== Nuclear interactors of the leukemic DUX4-IGH fusion in human REH B-cell leukemia cells by tandem affinity purification ==

In B-cell acute lymphoblastic leukemia, translocations fuse DUX4 to the IGH locus. The resulting DUX4-IGH protein keeps the DNA-binding homeodomains but loses the C-terminal activation domain. This tagged fusion was induced with doxycycline for 12 hours in REH cells. It was then tandem-affinity purified from nuclear extracts and compared with empty-vector control purifications.

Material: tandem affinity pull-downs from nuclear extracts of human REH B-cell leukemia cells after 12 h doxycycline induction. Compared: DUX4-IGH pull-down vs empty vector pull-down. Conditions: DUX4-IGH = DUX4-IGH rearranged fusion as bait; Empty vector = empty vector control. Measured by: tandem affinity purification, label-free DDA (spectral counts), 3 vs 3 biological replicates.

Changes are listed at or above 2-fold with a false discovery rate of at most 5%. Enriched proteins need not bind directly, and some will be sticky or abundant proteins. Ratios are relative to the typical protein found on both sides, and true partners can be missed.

Of 586 proteins tested, 10 were enriched.

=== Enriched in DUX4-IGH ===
GTF2I [P78347]: 5.6x.

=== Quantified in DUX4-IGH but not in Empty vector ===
DUX4/DUX4L9/DUX4L7/… [Q9UBX2]: 3/3 replicates; MDC1 [Q14676]: 3/3 replicates; SF3A1 [Q15459]: 3/3 replicates; DDX21 [Q9NR30]: 3/3 replicates; NUSAP1 [Q9BXS6]: 3/3 replicates; MKI67 [P46013]: 3/3 replicates; RUVBL1 [Q9Y265]: 3/3 replicates; SNRPA1 [P09661]: 3/3 replicates; RBM39 [Q14498]: 3/3 replicates.

GTF2I is enriched about 5.6-fold with DUX4-IGH, in line with the gain of interaction the study proposes for rearranged DUX4. Also co-purifying are nucleolar and chromosome-periphery proteins (DDX21, NUSAP1, MKI67), MDC1 and splicing factors. Such proteins often recover nonspecifically in nuclear pull-downs and should be read with caution.